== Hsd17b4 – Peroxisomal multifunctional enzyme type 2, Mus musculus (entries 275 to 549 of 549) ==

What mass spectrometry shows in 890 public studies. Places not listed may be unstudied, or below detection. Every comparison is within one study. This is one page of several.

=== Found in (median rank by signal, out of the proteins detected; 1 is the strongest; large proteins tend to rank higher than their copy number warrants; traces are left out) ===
intestinal smooth muscle | #580 of 960 (1 study)
pancreatic cancer cells | #1600 of 7100 (1 study)
primary neurons | #1800 of 9200 (1 study)
prefrontal cortex | #1400 of 5600 (4 studies, 770 to 1800)
striatum | #1400 of 5400 (8 studies, middle half 1200 to 1800)
induced regulatory T cells | #1200 of 3800 (1 study)
olfactory bulb | #1200 of 3600 (3 studies, 440 to 1300)
B cells | #1500 of 6000 (3 studies, 1200 to 2200)
retina | #1100 of 3100 (15 studies, middle half 840 to 1400)
tear fluid | #630 of 1100 (1 study)
LSK hematopoietic stem and progenitor cells | #760 of 1500 (1 study)
aorta | #1200 of 3600 (5 studies, 940 to 1600)
hippocampus | #1300 of 4200 (43 studies, middle half 1100 to 1500)
pancreatic islets | #1500 of 5900 (5 studies, 1200 to 1600)
Paneth cells | #1400 of 4600 (1 study)
aortic root | #1000 of 2400 (1 study)
sublingual gland | #1300 of 3900 (1 study)
natural killer cells | #1400 of 4600 (2 studies, 1300 to 1400)
cortex | #1300 of 4200 (3 studies, 1300 to 1400)
bone marrow neutrophils | #1300 of 4000 (3 studies, 1000 to 2400)
pancreatic cancer organoids | #1500 of 5100 (1 study)
synovial fluid cells | #1200 of 3100 (1 study)
Hoxb8-FL cells | #1100 of 2600 (1 study)
forearm bone | #1700 of 6400 (1 study)
cone photoreceptors | #720 of 1100 (1 study)
gastrocnemius muscle | #1200 of 3400 (5 studies, 240 to 1700)
mammary tumor cells | #1100 of 2800 (2 studies, 1100 to 1200)
tibialis anterior muscle | #1100 of 2500 (2 studies, 1000 to 1100)
cornea | #730 of 1100 (1 study)
forepaw | #1300 of 3500 (1 study)
cultured hippocampal neurons | #1500 of 4400 (1 study)
peripheral nerve | #1200 of 2900 (1 study)
muscle satellite cells | #1200 of 2700 (1 study)
Paneth cells (Mus musculus with Salmonella enterica) | #1500 of 4600 (1 study)
pelvis | #1800 of 6100 (1 study)
saliva | #1200 of 2700 (1 study)
Hoxb8 progenitor cells | #1600 of 4800 (1 study)
femur | #1800 of 6200 (1 study)
circle of Willis | #1500 of 4000 (1 study)
γδT17 cells | #1800 of 6100 (1 study)
lens fiber cells | #1100 of 2300 (1 study)
superior mesenteric artery | #1200 of 2400 (1 study)
ventral tegmental area | #1400 of 3200 (1 study)
frontal cortex | #1800 of 5400 (2 studies, 1400 to 2200)
Pfa1 embryonic fibroblasts | #1100 of 1900 (1 study)
tendon | #1300 of 3000 (2 studies, 1300 to 1400)
midbrain | #1800 of 5100 (1 study)
3T3-L1 adipocytes | #1400 of 3000 (1 study)
Hoxb8-derived neutrophils | #1600 of 3900 (1 study)
prostate | #1400 of 3100 (2 studies, 1300 to 1500)
pre-B cells | #1400 of 3000 (2 studies, 1000 to 1800)
dentate gyrus | #1600 of 3800 (2 studies)
RAW264.7 cells (Mus musculus with Streptococcus suis) | #1400 of 2800 (1 study)
aortic arch | #1100 of 1700 (1 study)
activated T cells | #1300 of 2300 (1 study)
motor cortex | #1300 of 2100 (1 study)
quadriceps muscle | #1600 of 3100 (3 studies, 1300 to 2100)
muscle-tendon junction | #1800 of 3400 (1 study)
medial prefrontal cortex | #1500 of 2400 (1 study)
dentate gyrus granule cell layer | #2000 of 3700 (1 study)
hippocampal CA pyramidal cell layer | #2000 of 3800 (1 study)
fetal liver HSPCs | #2100 of 3800 (1 study)
pancreas | #2900 of 7400 (2 studies, 2800 to 3100)
hippocampal graft (Homo sapiens with Mus musculus) | #3300 of 7600 (1 study)

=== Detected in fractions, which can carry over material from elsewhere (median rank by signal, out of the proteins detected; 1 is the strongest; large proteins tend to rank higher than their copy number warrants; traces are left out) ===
primary hepatocytes, insoluble fraction | #30 of 2200 (1 study)
liver, mitochondria | #32 of 1600 (9 studies, middle half 13 to 33)
liver, cytoplasm | #130 of 6600 (1 study)
intestinal organoids, mitochondria | #92 of 2700 (1 study)
cerebral cortex, synaptic fraction | #73 of 1700 (1 study)
splenic dendritic cells, intracellular compartment | #75 of 1500 (1 study)
liver, extracellular matrix | #100 of 2800 (1 study)
kidney, extracted fraction | #96 of 2300 (1 study)
heart left ventricle, soluble fraction | #150 of 3800 (1 study)
liver, membranes | #160 of 3500 (1 study)
placenta, extracellular vesicles | #99 of 1200 (1 study)
liver, nuclear extract | #230 of 6500 (1 study)
GT1-7 cells, mitochondria | #180 of 3400 (1 study)
J774 macrophages, light membranes | #200 of 3100 (1 study)
spleen, integral membranes | #180 of 2200 (1 study)
GT1-7 cells, light organelle pellet | #240 of 3500 (1 study)
liver, extracellular vesicles | #160 of 1400 (1 study)
adipocytes, extracellular vesicles | #180 of 1800 (1 study)
embryonic fibroblasts, chromatin gradient fraction 4 | #190 of 1900 (1 study)
gonadal white adipocytes, culture medium | #370 of 6900 (1 study)
frontal cortex, synaptosomes | #240 of 3000 (1 study)
kidney, mitochondria | #150 of 1100 (2 studies, 23 to 280)
bone marrow-derived macrophages, phagosomes | #210 of 2100 (1 study)
brain, membranes | #280 of 3900 (3 studies, 260 to 670)
embryonic fibroblasts, chromatin gradient fraction 5 | #110 of 570 (1 study)
liver, post-nuclear supernatant | #290 of 3800 (1 study)
brown adipose tissue, mitochondria | #170 of 1100 (6 studies, 120 to 350)
heart, decellularized extracellular matrix | #270 of 2600 (1 study)
lung, integral membranes | #260 of 2200 (1 study)
kidney tubular epithelial cells, mitochondria | #210 of 1400 (1 study)
kidney, nuclear extract | #500 of 7200 (1 study)
heart, mitochondria | #260 of 1700 (5 studies, 120 to 540)
bone marrow, membranes | #600 of 8500 (1 study)
intestine, integral membranes | #290 of 1900 (1 study)
heart, membranes | #410 of 3800 (2 studies, 300 to 520)
T-cell blasts, exosomes | #380 of 3100 (1 study)
primary hepatocytes, culture medium | #390 of 2900 (1 study)
pancreas, soluble fraction | #530 of 4000 (1 study)
cerebral cortex, synaptoneurosomes | #780 of 8600 (1 study)
inferior colliculus, synaptosome-enriched P2 fraction | #580 of 4700 (1 study)
primary myoblasts, cytoplasm | #540 of 3800 (1 study)
retina, membranes | #580 of 4200 (1 study)
hepatic stellate cells, membranes | #560 of 3900 (1 study)
brain, synaptic vesicles | #510 of 3100 (1 study)
brain microvessels, microvascular fragments | #890 of 9100 (1 study)
urinary bladder, integral membranes | #400 of 1800 (1 study)
pachytene/diplotene/diakinesis spermatocytes, chromatin | #430 of 2000 (1 study)
kidney, integral membranes | #400 of 1700 (1 study)
liver, nucleus | #510 of 2800 (1 study)
embryonic stem cells, nuclear extract | #590 of 3200 (2 studies, 480 to 700)
T-cell blasts, T-cell immunological synaptosomes | #600 of 3300 (1 study)
embryonic fibroblasts, chromatin gradient fraction 2 | #460 of 1900 (1 study)
brain, myelin | #420 of 1600 (1 study)
testis, 80S ribosomes | #390 of 1400 (1 study)
hippocampus, FACS-sorted mossy fiber synaptosomes | #520 of 2400 (1 study)
C2C12 cells, cytoplasm | #900 of 6900 (1 study)
brown adipocytes, mitochondria | #640 of 3200 (1 study)
lung, nuclear extract | #970 of 7400 (1 study)
pluripotent stem cells, chromatin | #850 of 5600 (1 study)
cerebellum, synaptic membranes | #640 of 3000 (1 study)
hippocampus, synaptosomes | #830 of 4900 (4 studies, 530 to 1400)
embryonic fibroblasts, membranes | #720 of 3700 (1 study)
small intestinal epithelial cells, membranes | #960 of 6400 (1 study)
mesothelial cells, membranes | #920 of 6000 (1 study)
brain, extracellular vesicles | #560 of 2100 (1 study)
liver, pericentric heterochromatin | #580 of 2100 (1 study)
striatum synaptosomes, synaptosomes | #640 of 2500 (1 study)
cerebral cortex, synaptosomes | #1000 of 6400 (2 studies, 480 to 1600)
striatum, synaptic membranes | #680 of 2700 (2 studies, 600 to 760)
bone marrow-derived dendritic cells, phagosomes | #650 of 2300 (1 study)
lung, extracellular vesicles | #710 of 2600 (1 study)
hippocampus, P2 membrane fraction | #760 of 2900 (1 study)
stem cells, chromatin | #930 of 4300 (1 study)
iKras PDAC cells, OOPS organic phase | #770 of 2600 (1 study)
brain, synaptoneurosomes | #980 of 4300 (1 study)
E0771 LM2 cells, plasma membrane | #880 of 3300 (1 study)
brain, nucleus | #850 of 3100 (1 study)
gastrocnemius muscle, soluble fraction | #1000 of 4300 (1 study)
embryonic stem cells, nucleus | #1300 of 6700 (1 study)
brain, mitochondria | #880 of 3100 (1 study)
MH-S cells, extracellular vesicles | #1100 of 4300 (1 study)
embryonic stem cells, cytosol | #960 of 3300 (1 study)
brain and spinal cord, myelin | #1100 of 4400 (1 study)
cortical neuron soma, soma | #1500 of 5800 (1 study)
brain endothelial cells, extracellular vesicles | #1400 of 4900 (1 study)
striatum, synaptosomes | #1900 of 7800 (1 study)

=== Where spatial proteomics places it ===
peroxisome | kidney, liver, tibialis anterior muscle, E14TG2a cells

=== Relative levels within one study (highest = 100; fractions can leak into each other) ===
liver mitochondria 100, kidney mitochondria 31, brown adipose tissue mitochondria 4, heart mitochondria 3
4-cell embryo 100, 8-cell embryo 97, 1-cell embryo 94, metaphase II oocytes 91, down to blastocyst 31
right ventricle 100, left ventricle 98, left atrium 37, right atrium 29
liver 100, kidney 94, brain 21
kidney 100, lung 53, thymus 19, spleen 13
morula 100, late 2-cell embryo 93, 4-cell embryo 93, 8-cell embryo 91, down to blastocyst 47
microglia 100, cultured microglia 60, BV-2 cells 28
liver 100, kidney 89, brain 20
gonadal adipose tissue 100, liver 69, subcutaneous white adipose tissue 63, kidney 57, down to large intestine 9
dorsal spinal cord 100, dorsal root ganglion 44, paw skin 37, sciatic nerve 28
fractions of neural stem cells: nucleus 100, whole 59, cytosol 27
fractions of 4T1 cells: 2800 g pellet 100, motile vesicles 92, blebbisomes 47, large extracellular vesicles 24, down to small extracellular vesicles 2

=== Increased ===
obese vs lean mice, ultracentrifugation-isolated AdEVs [adipocyte-derived extracellular vesicles from epididymal white adipose tissue of male C57BL/6J mice, isolated by ultracentrifugation]: 2.2× (n=4)
obese vs lean mice, SEC-isolated AdEVs [adipocyte-derived extracellular vesicles from epididymal white adipose tissue of male C57BL/6J mice, isolated by size-exclusion chromatography]: 2.6× (n=4)
high-fat diet vs normal chow diet [aorta arch of adult male Ldlr-/- mice]: 1.8× (n=5)
angiotensin II infusion vs saline [aorta segments of adult male Apoe-/- mice]: 1.9× (n=48)
angiotensin II infusion vs saline [aorta segments of adult male Ldlr-/- mice]: 2× (n=48)
high-fat diet vs regular chow diet, 3 months [aorta of Ldlr-deficient mice]: 1.6× (n=4)
high-fat diet vs regular chow diet, 6 months [aorta of Ldlr-deficient mice]: 2.5× (n=4)
CPT1 inhibitor vs none, both under mTOR inhibitor for 2 days [single pre-implantation mouse embryos]: 1.7× (n=5)
CPT1 inhibitor vs none, both under mTOR inhibitor for 5 days [single pre-implantation mouse embryos]: 2.1× (n=4)
cold (6 °C) for 24 h vs thermoneutrality (30 °C) [crude mitochondrial fraction from brown adipose tissue of adult mice]: 1.7× (n=3)
cold (6 °C) for 3 days vs thermoneutrality (30 °C) [crude mitochondrial fraction from brown adipose tissue of adult mice]: 2.3× (n=3)
cold (6 °C) for 7 days vs thermoneutrality (30 °C) [crude mitochondrial fraction from brown adipose tissue of adult mice]: 4.2× (n=3)
high-fat diet vs normal chow diet [interscapular brown adipose tissue of mice]: 1.4× (n=4)
Emc3 knockout vs floxed control [brown adipose tissue of mice]: 3.3× (n=3)
CRM12 C. rodentium-attached cells (6 dpi) vs uninfected [EpCAM+ colonic epithelial cells sorted from distal colon of C57BL/6 mice]: 1.4× (n=3)
lysolecithin lesion at 7 dpi vs no injection [corpus callosum of mice]: 1.5× (n=4)
Beng50 vs untreated, wild-type cells [cultured mouse cells with wild-type ZNG1]: 1.8× (n=4)
CYLD-deficient vs wild-type, day 3 of reprogramming [mouse embryonic fibroblasts and early iPSC colonies during reprogramming with Yamanaka factors]: 1.5× (n=3)
serum/LIF steady state vs 2iL ground state [mouse E14Tg2a embryonic stem cells]: 1.5× (n=3)
heterozygous Chchd10 mutant knock-in vs wild type [heart tissue of mice]: 1.3× (n=4)
db/db diabetes vs lean db/m, both treated with AAV9-GFP [heart tissue of adult mice (db/m or db/db, C57BLKS/J background)]: 1.8× (n=4)
differentiated enterocyte-like state (Wnt inhibition with IWP-2) vs crypt-like state (Wnt stimulation with CHIR99021) [mini-gut organoids grown from mouse Lgr5+ intestinal stem cells in Matrigel]: 2.6× (n=3)
differentiated (Wnt inhibition, IWP-2) vs crypt-like (Wnt stimulation, CHIR99021) [mini-gut organoids grown in Matrigel from mouse Lgr5+ intestinal stem cells]: 2.5× (n=3)
AEP knockout vs wild type [kidney lysosomal fractions of mice]: 1.7× (n=3)
4 weeks vs 1 week of age [kidney of C57BL/6J mice]: 2.4× (n=10)
high-fat diet and L-NAME vs standard chow diet [left ventricle of adult mice]: 1.7× (n=5)
AML1-ETO-driven vs MLL-AF9-driven leukemia [leukemia stem cell-enriched GFP+Kit+ bone marrow cells from mice transplanted with LSK cells transduced with an oncogene]: 2.4× (n=4)
Western diet with sugar water vs low-fat control diet [liver of adult male B6129SF1/J mice]: 2.1× (n=10)
lanifibranor (30 mg/kg, 21 days) vs vehicle [liver of female Lal-/- (lysosomal acid lipase-deficient) mice]: 3.1× (n=4)
hepatocyte-specific Atg7 knockout vs control [cytoplasmic fraction of livers from 3-month-old C57BL/6 mice]: 1.5×
hepatocyte Atg7 knockout with p62 S351A vs control [cytoplasmic fraction of livers from 3-month-old C57BL/6 mice]: 2×
hepatocyte Atg7 knockout with p62 T352A vs control [cytoplasmic fraction of livers from 3-month-old C57BL/6 mice]: 1.7×
high-fat diet vs low-fat diet [liver of mice]: 1.5× (n=5)
high-fat diet vs normal chow diet [liver of mice]: 1.5× (n=8)
postnatal day 5 vs day 2 [oocytes isolated from mouse ovaries]: 1.9× (n=6)
postnatal day 15 vs day 10 [oocytes isolated from mouse ovaries]: 1.5× (n=6)
cerulein-induced acute pancreatitis vs sham [pancreas of mice]: 1.6× (n=6)
beta-cell Vps41 knockout vs floxed control [pancreatic islets of female mice]: 1.7× (n=3)
24 h 2D culture of primary hepatocytes vs whole liver [primary hepatocytes isolated from liver of adult male C57BL/6NTac mice and 2D-cultured vs liver of adult male C57BL/6NTac mice]: 2.5× (n=8)
glutamatergic neuron-specific Fbxo7 knockout vs wild type [synaptic membrane fraction from striatum of mice]: 1.6× (n=3)
high-fat diet vs control diet [subcutaneous white adipose tissue of adult male C57BL/6 mice]: 2× (n=6)
high-fat diet in low responders vs control diet [subcutaneous white adipose tissue of adult male C57BL/6 mice]: 2.2× (n=5)
cold (5 °C) vs thermoneutral (30 °C), 3 weeks [subcutaneous white adipose tissue of male C57BL/6J mice]: 1.9× (n=5)

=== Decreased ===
Lactobacillus reuteri lysate vs untreated, day 8 of differentiation [3T3-L1 adipocytes differentiated in culture]: 2× (n=4)
blastocyst vs full-grown oocyte [blastocysts from C57BL/6J female x PWK/PhJ male mice, cultured in vitro from 8-cell embryos vs full-grown oocytes of C57BL/6J female mice]: 4.1× (n=2)
Pex2 knockout vs control [brainstem of 10-day-old mice]: 5.8× (n=5)
24 h anti-CD3/CD28 activation vs resting, wild type [naive CD4 T cells sorted from lymph nodes of mice]: 1.8× (n=3)
Pex2 knockout vs control [cerebellum of 10-day-old mice]: 4.8× (n=5)
Pex2 knockout vs control [cerebral cortex of 10-day-old mice]: 4.2× (n=5)
8 weeks high-fat diet vs 8 weeks regular chow [epididymal visceral white adipose tissue of mice]: 1.9× (n=5)
4 weeks high-fat diet then 4 weeks chow vs 8 weeks regular chow [epididymal visceral white adipose tissue of mice]: 2.1× (n=5)
medium from Atg7 knockout adipocytes vs medium from wild type adipocytes, both on high-fat diet [medium conditioned for 24 h by gonadal white adipose tissue adipocytes from high-fat-diet-fed mice]: 1.9× (n=4)
Ssbp1 knockout vs control [ultrapure mitochondria isolated from hearts of 11-week-old mice]: 1.8× (n=5)
Ssbp1 knockout vs control [ultrapure mitochondria isolated from hearts of 17-week-old mice]: 2.7× (n=5)
Polrmt knockout vs control [Percoll-purified mitochondria from hearts of mice]: 1.8× (n=9)
Mterf4 knockout vs control [Percoll-purified mitochondria from hearts of mice]: 3.1× (n=4)
Twnk knockout vs control [Percoll-purified mitochondria from hearts of mice]: quantified only in Twnk control (n=3)
Rbm20 knockout vs wild type [NP-40 soluble fraction of left ventricles of 14-17 week old mice]: 1.4× (n=4)
LPS (24 h) vs untreated, in MARCKS knockout cells [immortalized mouse macrophages with CRISPR MARCKS knockout]: 1.6× (n=3)
unilateral ureteral obstruction vs sham operation [kidney of adult mice]: 3.5× (n=5)
DEN-induced tumor vs saline-treated liver [mitochondria isolated from liver of adult C3H/HeJ mice]: 1.7× (n=8)
Apc/Smad4 intestinal cancer cachexia vs wild-type littermates, males [liver of C57BL/6N-background mice]: 1.4× (n=2)
SEKI melanoma xenograft cachexia vs tumour-free controls, females [liver of BALB/c nude mice]: 1.5× (n=2)
MYC-driven hepatocellular carcinoma (MYC on) vs normal liver (MYC off) [liver of LAP-tTA/tetO-MYC mice]: 2.4× (n=9)
hepatocyte Tsc1 knockout with RagA GTP vs wild type [livers of adult female mice after 24 h fasting]: 1.4× (n=4)
C26 tumour-bearing cachexia vs PBS control, both vehicle-treated [liver of adult male CD2F1 mice]: 1.7× (n=4)
E15.5 vs E14 [neocortex lysate of CD-1 mice]: 1.6× (n=3)

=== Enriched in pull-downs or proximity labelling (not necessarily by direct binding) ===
doxycycline-induced V2 complementation vs no doxycycline [BiCAP GFP-trap pull-downs of FAM134B1-Venus fragment complexes from C2C12 myotubes]: 3.5× (n=4)
FAM134B1/FAM134B2 complex pull-down vs uninduced control [BiCAP GFP-trap pull-downs of FAM134B1-Venus fragment complexes from C2C12 myotubes]: 3.4× (n=4)
anti-TPR IP vs control rabbit serum IP [immunoprecipitates from wild-type E16.5 foetal testes of mice]: 2.6× (n=3)
APEX2-CCNF biotinylation with biotin-phenol vs without biotin-phenol [streptavidin pull-downs from mouse N2a cells stably expressing myc-APEX2-CCNF]: 2.7× (n=3)
BIN1 isoform 1-TurboID vs cytosolic TurboID proximity labeling [streptavidin pull-downs of TurboID-biotinylated proteins from mouse N2a neuroblastoma cells stably expressing TurboID, labelled with 50 µM biotin for 30 min]: 4.2× (n=3)
FLAG-Egr1-uORF pull-down vs NIF control pull-down, without cLTP [anti-FLAG pull-downs from cultured mouse primary neurons]: 9.2× (n=3)
FLAG-Egr1-uORF pull-down vs NIF control pull-down, with 1 h cLTP [anti-FLAG pull-downs from cultured mouse primary neurons]: 11× (n=3)

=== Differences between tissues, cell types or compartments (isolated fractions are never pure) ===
MoVes vs small EVs [extracellular vesicles from mouse 4T1 breast cancer cells]: 44× higher (n=3)
MoVes vs large EVs [extracellular vesicles from mouse 4T1 breast cancer cells]: 3.3× higher (n=3)
brain capillary fraction vs whole brain lysate [Mus musculus]: 1.6× higher (n=4)
isolated brain endothelial cells vs full brain tissue [Mus musculus]: 2× higher (n=4)
cerebellum vs hippocampus, males [Mus musculus synaptic membranes]: 1.7× higher (n=4)
GFP-positive interneurons vs GFP-negative cells, both sham [Mus musculus]: 1.5× higher (n=6)
dorsal spinal cord vs dorsal root ganglia [Mus musculus]: 2.3× higher (n=6)
heart vs skeletal muscle mitochondria, fed [Mus musculus mitochondria]: 3.9× higher (n=5)
kidney vs liver [Mus musculus mitochondria]: 3.1× lower (n=5)
kidney vs brain [Mus musculus]: 4.5× higher (n=2)
kidney vs brain [Mus musculus]: 4.3× higher (n=2)
kidney vs liver, ZT4 [Mus musculus nuclear extract]: 2.3× lower (n=3)
abscess vs cortex, 4 days post infection [Mus musculus]: 1.9× lower (n=3)
left atrium vs left ventricle [heart tissue of mice]: 2.7× lower (n=3)
Lgr5-high cells vs Lgr5-low cells [Mus musculus]: 1.8× lower (n=12)
liver vs heart [Mus musculus mitochondria]: 30× higher (n=5)
lobule layer 8 vs lobule layer 1 [hepatocytes sorted by CD73 and E-cadherin from mouse liver]: 2× lower (n=5)
liver vs brain [Mus musculus]: 4.8× higher (n=2)
lung vs kidney [Mus musculus]: 2.2× lower (n=3)
lung vs liver [Mus musculus membranes]: 5.9× lower (n=3)
lung vs liver, ZT7 [Mus musculus nuclear extract]: 6.4× lower (n=3)
lung vs liver, ZT10 [Mus musculus nuclear extract]: 7.1× lower (n=3)
mesangial cells vs endothelial cells [Mus musculus]: 1.5× higher (n=5)
nucleus vs whole cell input [mouse neural stem cells]: 1.7× higher (n=4)
nucleus vs cytosol [mouse neural stem cells]: 3.6× higher (n=4)
pDC vs cDC1 [Mus musculus]: 1.7× lower (n=4)
pDC vs cDC2 [Mus musculus]: 1.7× lower (n=4)
right atrium vs right ventricle [heart tissue of mice]: 3.3× lower (n=3)
epithelial cell-enriched fraction vs whole jejunum tissue [Mus musculus]: 2.4× higher (n=9)
exosomes vs parental cell lysate [Mus musculus T-cell blasts]: 4.6× higher (n=3)
TIS vs parental cell lysate [Mus musculus T-cell blasts]: 6.8× higher (n=3)
exosomes vs parental cell lysate [Mus musculus T-cell blasts]: 2.4× lower (n=3)
tendon vs central muscle [soleus muscle of mice, dissected into parts]: 3.9× higher (n=4)

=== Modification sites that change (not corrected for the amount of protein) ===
K68 ubiquitination (K-GG remnant) (P51660): high-fat diet-induced obesity vs lean chow diet [epididymal white adipose tissue of male C57BL/6J mice]: 3× higher (n=3)
S308 phosphorylation (P51660): dexamethasone vs untreated, both insulin-stimulated [mouse 3T3-L1 adipocytes differentiated in culture]: 3.5× lower (n=4)
S308 phosphorylation (P51660): dexamethasone vs untreated, both unstimulated [mouse 3T3-L1 adipocytes differentiated in culture]: 2.7× lower (n=4)
S313 phosphorylation (P51660): long-acting glucagon analogue vs vehicle, wild type on high-fat diet [liver of mice]: 3.4× higher (n=4)